**Large ribosomal subunit protein P2 (rplp2l) in Danio rerio**

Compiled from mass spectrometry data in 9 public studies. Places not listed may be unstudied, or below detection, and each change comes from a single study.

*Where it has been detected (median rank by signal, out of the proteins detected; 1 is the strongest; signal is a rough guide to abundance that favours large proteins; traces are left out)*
- larval trunk | rank 57 of 5700 (1 study)
- larva | rank 180 of 3700 (2 studies, 130 to 240)
- embryo | rank 290 of 4100 (2 studies, 78 to 510)
- eye | rank 430 of 2700 (1 study)
- atrium | rank 800 of 5300 (1 study)
- ventricle | rank 940 of 5000 (1 study)
- sperm | rank 1700 of 4700 (1 study)

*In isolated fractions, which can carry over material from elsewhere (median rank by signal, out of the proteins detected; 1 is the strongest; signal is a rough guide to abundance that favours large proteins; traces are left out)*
- lens, cortex | rank 250 of 1600 (1 study)
- lens, nucleus | rank 320 of 1500 (1 study)